== H2-Q2, Histocompatibility 2, Q region locus 2 in Mus musculus ==

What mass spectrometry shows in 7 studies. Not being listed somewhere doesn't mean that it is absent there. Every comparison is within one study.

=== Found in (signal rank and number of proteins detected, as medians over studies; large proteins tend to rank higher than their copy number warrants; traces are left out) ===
intestinal epithelial cells — rank 940 of 7300 (1 study)
small intestine epithelium — rank 3300 of 4900 (1 study)
intestine — rank 4700 of 7800 (2 studies, 4300 to 5100)

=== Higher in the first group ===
RAW264.7-Dox-Cas9 mouse macrophage cells with Cas9 induced by doxycycline | LPS vs untreated, in ROSA control knockout cells | 1.9x (n=3)

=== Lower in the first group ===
mouse MBEC4 brain microvascular endothelial cells | low arginine vs normal arginine medium, both with DMSO | 2.8x (n=3)
mouse MBEC4 brain microvascular endothelial cells | low arginine vs normal arginine medium, both with GCN2iB | 2.1x (n=3)
mouse MIN6 pancreatic beta-cells | Tmed6 knockdown vs control | 1.7x (n=4)